== NitFhit (Nitrilase and fragile histidine triad fusion protein NitFhit), Drosophila melanogaster ==

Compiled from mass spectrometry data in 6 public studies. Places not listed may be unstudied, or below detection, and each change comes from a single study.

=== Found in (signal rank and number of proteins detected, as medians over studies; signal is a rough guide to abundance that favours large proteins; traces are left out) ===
• S2R+ cells — #2000 of 4200 (1 study)
• testis — #2400 of 5700 (1 study)
• head — #2400 of 5300 (3 studies, 2200 to 2600)
• prepupa — #3300 of 6900 (1 study)